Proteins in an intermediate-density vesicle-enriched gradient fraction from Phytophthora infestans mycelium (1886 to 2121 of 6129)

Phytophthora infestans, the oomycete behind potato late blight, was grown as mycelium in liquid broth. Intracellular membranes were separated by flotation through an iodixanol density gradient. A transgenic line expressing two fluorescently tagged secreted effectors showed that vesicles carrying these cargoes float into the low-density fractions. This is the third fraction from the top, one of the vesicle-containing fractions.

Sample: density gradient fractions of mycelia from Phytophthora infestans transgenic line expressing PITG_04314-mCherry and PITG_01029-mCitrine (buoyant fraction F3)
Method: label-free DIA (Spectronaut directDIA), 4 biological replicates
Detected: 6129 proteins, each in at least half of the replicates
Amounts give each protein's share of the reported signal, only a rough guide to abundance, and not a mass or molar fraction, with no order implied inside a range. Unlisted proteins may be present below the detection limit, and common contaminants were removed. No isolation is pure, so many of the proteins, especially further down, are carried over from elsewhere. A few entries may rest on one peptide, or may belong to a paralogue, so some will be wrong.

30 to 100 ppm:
symbol	protein_id	protein
PITG_00011	transcript=PITG_00011-t26_1	conserved hypothetical protein
PITG_00142	transcript=PITG_00142-t26_1	ribosome biogenesis protein NEP1, putative
PITG_00163	transcript=PITG_00163-t26_1	threonine dehydratase, mitochondrial precursor
PITG_00545	transcript=PITG_00545-t26_1	nucleoredoxin, putative
PITG_00561	transcript=PITG_00561-t26_1	ubiquinone biosynthesis protein COQ9
PITG_00654	transcript=PITG_00654-t26_1	DNA damage-inducible protein 1, putative
PITG_00938	transcript=PITG_00938-t26_1	conserved hypothetical protein
PITG_00980	transcript=PITG_00980-t26_1	nuclear cap-binding protein subunit, putative
PITG_01047	transcript=PITG_01047-t26_1	conserved hypothetical protein
PITG_01048	transcript=PITG_01048-t26_1	conserved hypothetical protein
PITG_01058	transcript=PITG_01058-t26_1	conserved hypothetical protein
PITG_01217	transcript=PITG_01217-t26_1	transmembrane protein, putative
PITG_01528	transcript=PITG_01528-t26_1	cell division cycle 5-related protein, putative
PITG_01691	transcript=PITG_01691-t26_1	phosphatidylinositol-3,4,5-trisphosphate 3-phosphatase, putative
PITG_01957	transcript=PITG_01957-t26_1	serine/threonine-protein phosphatase 2B catalytic subunit, putative
PITG_02085	transcript=PITG_02085-t26_1	ATP-binding Cassette (ABC) Superfamily
PITG_02211	transcript=PITG_02211-t26_1	UV excision repair protein RAD23
PITG_02579	transcript=PITG_02579-t26_1	enoyl-CoA hydratase/isomerase family, putative
PITG_02672	transcript=PITG_02672-t26_1	ATP-dependent protease hslV
PITG_02736	transcript=PITG_02736-t26_1	U2 small nuclear ribonucleoprotein A', putative
PITG_02808	transcript=PITG_02808-t26_1	U3 small nucleolar RNA-associated protein, putative
PITG_02839	transcript=PITG_02839-t26_1	DEAD/DEAH box RNA helicase, putative
PITG_02867	transcript=PITG_02867-t26_1	ubiquitin conjugation factor E4, putative
PITG_02917	transcript=PITG_02917-t26_1	puromycin-sensitive aminopeptidase, putative
PITG_03117	transcript=PITG_03117-t26_1	U4/U6 small nuclear ribonucleoprotein Prp3, putative
PITG_03144	transcript=PITG_03144-t26_1	conserved hypothetical protein
PITG_03404	transcript=PITG_03404-t26_1	conserved hypothetical protein
PITG_03427	transcript=PITG_03427-t26_1	tyrosine aminotransferase, putative
PITG_03462	transcript=PITG_03462-t26_1	cysteine protease family C26, putative
PITG_03570	transcript=PITG_03570-t26_1	conserved hypothetical protein
PITG_03608	transcript=PITG_03608-t26_1	serine/threonine-protein phosphatase 5
PITG_03696	transcript=PITG_03696-t26_1	conserved hypothetical protein
PITG_03750	transcript=PITG_03750-t26_1	endo-1,3(4)-beta-glucanase, putative
PITG_03791	transcript=PITG_03791-t26_1	splicing factor, arginine/serine-rich, putative
PITG_03887	transcript=PITG_03887-t26_1	conserved hypothetical protein
PITG_03909	transcript=PITG_03909-t26_1	thioredoxin-like protein
PITG_04062	transcript=PITG_04062-t26_1	alkyldihydroxyacetonephosphate synthase, peroxisomal, putative
PITG_04321	transcript=PITG_04321-t26_1	conserved hypothetical protein
PITG_04378	transcript=PITG_04378-t26_1	elicitin-like protein
PITG_04384	transcript=PITG_04384-t26_1	ribosome biogenesis regulatory protein
PITG_04519	transcript=PITG_04519-t26_1	conserved hypothetical protein
PITG_04691	transcript=PITG_04691-t26_1	pyridine nucleotide-disulphide oxidoreductase, putative
PITG_05174	transcript=PITG_05174-t26_1	conserved hypothetical protein
PITG_05186	transcript=PITG_05186-t26_1	Ufm1-specific protease, putative
PITG_05193	transcript=PITG_05193-t26_1	conserved hypothetical protein
PITG_05356	transcript=PITG_05356-t26_1	maleylacetoacetate isomerase
PITG_05512	transcript=PITG_05512-t26_1	conserved hypothetical protein
PITG_05560	transcript=PITG_05560-t26_1	conserved hypothetical protein
PITG_05616	transcript=PITG_05616-t26_1	UDP-glucose 4-epimerase, putative
PITG_05686	transcript=PITG_05686-t26_1	conserved hypothetical protein
PITG_05929	transcript=PITG_05929-t26_1	conserved hypothetical protein
PITG_05987	transcript=PITG_05987-t26_1	ATP-binding Cassette (ABC) superfamily
PITG_06424	transcript=PITG_06424-t26_1	formin-homology 2 domain-containing protein
PITG_06507	transcript=PITG_06507-t26_1	conserved hypothetical protein
PITG_06790	transcript=PITG_06790-t26_1	Ufm1-conjugating enzyme 1
PITG_06819	transcript=PITG_06819-t26_1	transcription elongation factor, putative
PITG_06911	transcript=PITG_06911-t26_1	translation initiation factor IF-2, putative
PITG_06920	transcript=PITG_06920-t26_1	SEC1 family transporter SLY1
PITG_07422	transcript=PITG_07422-t26_1	conserved hypothetical protein
PITG_07644	transcript=PITG_07644-t26_1	replication factor C subunit 1
PITG_08305	transcript=PITG_08305-t26_1	conserved hypothetical protein
PITG_08420	transcript=PITG_08420-t26_1	metalloprotease family M76, putative
PITG_08552	transcript=PITG_08552-t26_1	conserved hypothetical protein
PITG_08693	transcript=PITG_08693-t26_1	hook domain-containing protein
PITG_08804	transcript=PITG_08804-t26_1	metalloprotease family M01, putative
PITG_08810	transcript=PITG_08810-t26_1	conserved hypothetical protein
PITG_08996	transcript=PITG_08996-t26_1	conserved hypothetical protein
PITG_09296	transcript=PITG_09296-t26_1	sterol 3-beta-glucosyltransferase, putative
PITG_09349	transcript=PITG_09349-t26_1	translation elongation factor 1-alpha, putative
PITG_09610	transcript=PITG_09610-t26_1	U6 snRNA-associated Sm-like protein
PITG_09767	transcript=PITG_09767-t26_1	conserved hypothetical protein
PITG_09786	transcript=PITG_09786-t26_1	conserved hypothetical protein
PITG_09887	transcript=PITG_09887-t26_1	alternative oxidase, putative
PITG_09923	transcript=PITG_09923-t26_1	6-phosphofructo-2-kinase/fructose-2, 6-biphosphatase, putative
PITG_09939	transcript=PITG_09939-t26_1	conserved hypothetical protein
PITG_10524	transcript=PITG_10524-t26_1	gastricsin, aspartyl protease family A01A, putative
PITG_10921	transcript=PITG_10921-t26_1	conserved hypothetical protein
PITG_10940	transcript=PITG_10940-t26_1	aldehyde dehydrogenase, mitochondrial precursor
PITG_10998	transcript=PITG_10998-t26_1	Glycogen Synthase Kinase 3 beta
PITG_11019	transcript=PITG_11019-t26_1	conserved hypothetical protein
PITG_11045	transcript=PITG_11045-t26_1	50S ribosomal protein L20, putative
PITG_11433	transcript=PITG_11433-t26_1	conserved hypothetical protein
PITG_11470	transcript=PITG_11470-t26_1	calcium-dependent protein kinase, putative
PITG_11963	transcript=PITG_11963-t26_1	ATP-binding Cassette (ABC) Superfamily
PITG_12139	transcript=PITG_12139-t26_1	conserved hypothetical protein
PITG_12155	transcript=PITG_12155-t26_1	flagellar peptidyl-prolyl cis-trans isomerase
PITG_12181	transcript=PITG_12181-t26_1	GPI transamidase component, putative
PITG_12226	transcript=PITG_12226-t26_1	Phosphatidylinositol kinase (PIK-L2)
PITG_12574	transcript=PITG_12574-t26_1	Rab2 family GTPase, putative
PITG_12886	transcript=PITG_12886-t26_1	conserved hypothetical protein
PITG_13228	transcript=PITG_13228-t26_1	conserved hypothetical protein
PITG_13434	transcript=PITG_13434-t26_1	sel-1 family protein
PITG_13544	transcript=PITG_13544-t26_1	conserved hypothetical protein
PITG_13607	transcript=PITG_13607-t26_1	translation initiation factor eIF-2B subunit delta, putative
PITG_13751	transcript=PITG_13751-t26_1	conserved hypothetical protein
PITG_13980	transcript=PITG_13980-t26_1	ARP2/3 complex 20 kDa subunit
PITG_14055	transcript=PITG_14055-t26_1	alcohol dehydrogenase, putative
PITG_14231	transcript=PITG_14231-t26_1	importin subunit alpha, putative
PITG_14381	transcript=PITG_14381-t26_1	conserved hypothetical protein
PITG_14557	transcript=PITG_14557-t26_1	conserved hypothetical protein
PITG_14575	transcript=PITG_14575-t26_1	U6 snRNA-associated Sm-like protein, putative
PITG_14743	transcript=PITG_14743-t26_1	conserved hypothetical protein
PITG_14923	transcript=PITG_14923-t26_1	conserved hypothetical protein
PITG_15248	transcript=PITG_15248-t26_1	catalase
PITG_15250	transcript=PITG_15250-t26_1	conserved hypothetical protein
PITG_15267	transcript=PITG_15267-t26_1	phospholipid-transporting ATPase, putative
PITG_16477	transcript=PITG_16477-t26_1	short-chain specific acyl-CoA dehydrogenase, mitochondrial precursor
PITG_16733	transcript=PITG_16733-t26_1	conserved hypothetical protein
PITG_17012	transcript=PITG_17012-t26_1	conserved hypothetical protein
PITG_17135	transcript=PITG_17135-t26_1	arginine n-methyltransferase, putative
PITG_17249	transcript=PITG_17249-t26_1	Chloride Channel (ClC) Family
PITG_17425	transcript=PITG_17425-t26_1	Mitochondrial Carrier (MC) Family
PITG_17495	transcript=PITG_17495-t26_1	protein kinase, putative
PITG_17699	transcript=PITG_17699-t26_1	pre-rRNA-processing protein ESF1, putative
PITG_17700	transcript=PITG_17700-t26_1	conserved hypothetical protein
PITG_17999	transcript=PITG_17999-t26_1	3-hydroxyisobutyrate dehydrogenase, putative
PITG_18076	transcript=PITG_18076-t26_1	phosphoglycerate mutase family
PITG_18306	transcript=PITG_18306-t26_1	conserved hypothetical protein
PITG_18641	transcript=PITG_18641-t26_1	conserved hypothetical protein
PITG_18746	transcript=PITG_18746-t26_1	conserved hypothetical protein
PITG_19065	transcript=PITG_19065-t26_1	pyridine nucleotide-disulphide oxidoreductase, putative
PITG_19174	transcript=PITG_19174-t26_1	phosphoglucomutase, putative
PITG_19592	transcript=PITG_19592-t26_1	Mitochondrial Protein Translocase (MPT) Family
PITG_19851	transcript=PITG_19851-t26_1	myb-like DNA-binding protein, putative
PITG_19864	transcript=PITG_19864-t26_1	conserved hypothetical protein
PITG_19886	transcript=PITG_19886-t26_1	sphingosine kinase, putative
PITG_19964	transcript=PITG_19964-t26_1	conserved hypothetical protein
PITG_20686	transcript=PITG_20686-t26_1	hypothetical protein
PITG_22989	transcript=PITG_22989-t26_1	mitogen-activated protein kinase kinase, putative

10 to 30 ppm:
gene	accession	name
PITG_00067	transcript=PITG_00067-t26_1	conserved hypothetical protein
PITG_00152	transcript=PITG_00152-t26_1	kinesin-like protein
PITG_00227	transcript=PITG_00227-t26_1	DEAD/DEAH box RNA helicase, putative
PITG_00395	transcript=PITG_00395-t26_1	cathepsin B, cysteine protease family C01A, putative
PITG_00546	transcript=PITG_00546-t26_1	myosin-like protein
PITG_00553	transcript=PITG_00553-t26_1	2-oxoglutarate dehydrogenase E1 component, putative
PITG_00646	transcript=PITG_00646-t26_1	protein kinase, putative
PITG_00651	transcript=PITG_00651-t26_1	centromere/kinetochore protein, putative
PITG_00680	transcript=PITG_00680-t26_1	conserved hypothetical protein
PITG_00709	transcript=PITG_00709-t26_1	conserved hypothetical protein
PITG_00953	transcript=PITG_00953-t26_1	trafficking protein particle complex subunit 6B
PITG_01395	transcript=PITG_01395-t26_1	glycoside hydrolase, putative
PITG_01663	transcript=PITG_01663-t26_1	conserved hypothetical protein
PITG_01798	transcript=PITG_01798-t26_1	conserved hypothetical protein
PITG_02008	transcript=PITG_02008-t26_1	cleavage induced hypothetical protein
PITG_02724	transcript=PITG_02724-t26_1	Cullin family protein, putative
PITG_02730	transcript=PITG_02730-t26_1	conserved hypothetical protein
PITG_02732	transcript=PITG_02732-t26_1	conserved hypothetical protein
PITG_02798	transcript=PITG_02798-t26_1	conserved hypothetical protein
PITG_02901	transcript=PITG_02901-t26_1	glycoside hydrolase, putative
PITG_02920	transcript=PITG_02920-t26_1	conserved hypothetical protein
PITG_03166	transcript=PITG_03166-t26_1	vesicle-associated membrane protein, putative
PITG_03168	transcript=PITG_03168-t26_1	hypothetical protein
PITG_03586	transcript=PITG_03586-t26_1	trafficking protein particle complex subunit, putative
PITG_03767	transcript=PITG_03767-t26_1	conserved hypothetical protein
PITG_03813	transcript=PITG_03813-t26_1	tripeptidyl-peptidase, putative
PITG_04067	transcript=PITG_04067-t26_1	conserved hypothetical protein
PITG_04698	transcript=PITG_04698-t26_1	arginine biosynthesis bifunctional protein argJ, putative
PITG_05332	transcript=PITG_05332-t26_1	Voltage-gated Ion Channel (VIC) Superfamily
PITG_05839	transcript=PITG_05839-t26_1	conserved hypothetical protein
PITG_06608	transcript=PITG_06608-t26_1	ubiquitin-conjugating enzyme E2, putative
PITG_06695	transcript=PITG_06695-t26_1	conserved hypothetical protein
PITG_06723	transcript=PITG_06723-t26_1	conserved hypothetical protein
PITG_06828	transcript=PITG_06828-t26_1	trehalose-phosphatase, putative
PITG_06876	transcript=PITG_06876-t26_1	putative dolichyl-phosphate beta-glucosyltransferase
PITG_06899	transcript=PITG_06899-t26_1	conserved hypothetical protein
PITG_07171	transcript=PITG_07171-t26_1	calcineurin-like phosphoesterase, putative
PITG_07275	transcript=PITG_07275-t26_1	conserved hypothetical protein
PITG_07292	transcript=PITG_07292-t26_1	hcp beta-lactamase-like protein
PITG_08082	transcript=PITG_08082-t26_1	cytochrome b5
PITG_08172	transcript=PITG_08172-t26_1	conserved hypothetical protein
PITG_08326	transcript=PITG_08326-t26_1	DNA polymerase alpha catalytic subunit, putative
PITG_08661	transcript=PITG_08661-t26_1	CDK5 regulatory subunit-associated protein 1
PITG_08708	transcript=PITG_08708-t26_1	conserved hypothetical protein
PITG_09549	transcript=PITG_09549-t26_1	hypothetical protein
PITG_09703	transcript=PITG_09703-t26_1	unc-45 family protein
PITG_09712	transcript=PITG_09712-t26_1	DNA-directed RNA polymerase I, II, and III subunit rpabc3, putative
PITG_09782	transcript=PITG_09782-t26_1	palmitoyltransferase, putative
PITG_09783	transcript=PITG_09783-t26_1	conserved hypothetical protein
PITG_09874	transcript=PITG_09874-t26_1	conserved hypothetical protein
PITG_10034	transcript=PITG_10034-t26_1	fatty acyl-CoA reductase, putative
PITG_10083	transcript=PITG_10083-t26_1	chromodomain protein, putative
PITG_10167	transcript=PITG_10167-t26_1	eukaryotic translation initiation factor 4 gamma 2, putative
PITG_10399	transcript=PITG_10399-t26_1	glycoside hydrolase, putative
PITG_10747	transcript=PITG_10747-t26_1	conserved hypothetical protein
PITG_10821	transcript=PITG_10821-t26_1	ubiquitin-specific protease, putative
PITG_10889	transcript=PITG_10889-t26_1	conserved hypothetical protein
PITG_10932	transcript=PITG_10932-t26_1	dipeptidyl peptidase, putative
PITG_10934	transcript=PITG_10934-t26_1	conserved hypothetical protein
PITG_10994	transcript=PITG_10994-t26_1	mitochondrial inner membrane protease subunit, putative
PITG_11226	transcript=PITG_11226-t26_1	conserved hypothetical protein
PITG_11229	transcript=PITG_11229-t26_1	aldehyde dehydrogenase, putative
PITG_11625	transcript=PITG_11625-t26_1	conserved hypothetical protein
PITG_11926	transcript=PITG_11926-t26_1	glu/Leu/Phe/Val dehydrogenase family, putative
PITG_12072	transcript=PITG_12072-t26_1	CRN domain-containing protein-containing protein
PITG_12104	transcript=PITG_12104-t26_1	ATP-dependent DNA helicase 2 subunit, putative
PITG_12220	transcript=PITG_12220-t26_1	methionine aminopeptidase, putative
PITG_12259	transcript=PITG_12259-t26_1	lysosomal Pro-X carboxypeptidase, putative
PITG_12260	transcript=PITG_12260-t26_1	protein transporter Sec24
PITG_12503	transcript=PITG_12503-t26_1	conserved hypothetical protein
PITG_12593	transcript=PITG_12593-t26_1	conserved hypothetical protein
PITG_12819	transcript=PITG_12819-t26_1	carbohydrate esterase, putative
PITG_12892	transcript=PITG_12892-t26_1	thioredoxin-like protein, putative
PITG_13257	transcript=PITG_13257-t26_1	peroxisomal hydratase-dehydrogenase-epimerase, putative
PITG_13460	transcript=PITG_13460-t26_1	conserved hypothetical protein
PITG_13971	transcript=PITG_13971-t26_1	conserved hypothetical protein
PITG_14248	transcript=PITG_14248-t26_1	rRNA-processing protein EBP2, putative
PITG_14462	transcript=PITG_14462-t26_1	AP-1 complex subunit mu, putative
PITG_14954	transcript=PITG_14954-t26_1	secreted RxLR effector peptide protein, putative
PITG_15173	transcript=PITG_15173-t26_1	conserved hypothetical protein
PITG_15391	transcript=PITG_15391-t26_1	conserved hypothetical protein
PITG_15621	transcript=PITG_15621-t26_1	conserved hypothetical protein
PITG_15844	transcript=PITG_15844-t26_1	conserved hypothetical protein
PITG_16118	transcript=PITG_16118-t26_1	conserved hypothetical protein
PITG_16478	transcript=PITG_16478-t26_1	acyl-CoA dehydrogenase, putative
PITG_16492	transcript=PITG_16492-t26_1	conserved hypothetical protein
PITG_16546	transcript=PITG_16546-t26_1	conserved hypothetical protein
PITG_16618	transcript=PITG_16618-t26_1	Crinkler (CRN) family protein
PITG_16732	transcript=PITG_16732-t26_1	conserved hypothetical protein
PITG_16741	transcript=PITG_16741-t26_1	isoleucyl-tRNA synthetase
PITG_17095	transcript=PITG_17095-t26_1	tricarboxylate transporter, putative
PITG_17400	transcript=PITG_17400-t26_1	conserved hypothetical protein
PITG_17617	transcript=PITG_17617-t26_1	TFIIH basal transcription factor complex helicase XPB subunit
PITG_17717	transcript=PITG_17717-t26_1	nuclear migration protein nudC, putative
PITG_17778	transcript=PITG_17778-t26_1	calcium/calmodulin-dependent protein kinase II
PITG_17814	transcript=PITG_17814-t26_1	conserved hypothetical protein
PITG_17936	transcript=PITG_17936-t26_1	structural maintenance of chromosomes protein 4, putative
PITG_18078	transcript=PITG_18078-t26_1	alkaline phosphatase, putative
PITG_18509	transcript=PITG_18509-t26_1	exosome complex exonuclease RRP44, putative
PITG_18752	transcript=PITG_18752-t26_1	small nuclear ribonucleoprotein-associated protein, putative
PITG_19247	transcript=PITG_19247-t26_1	atlastin-like protein
PITG_19419	transcript=PITG_19419-t26_1	conserved hypothetical protein
PITG_20347	transcript=PITG_20347-t26_1	Drug/Metabolite Transporter (DMT) Superfamily
PITG_20527	transcript=PITG_20527-t26_1	DNA polymerase delta catalytic subunit
PITG_21219	transcript=PITG_21219-t26_1	conserved hypothetical protein
PITG_21278	transcript=PITG_21278-t26_1	isochorismatase, putative
PITG_22087	transcript=PITG_22087-t26_1	ATP-binding Cassette (ABC) Superfamily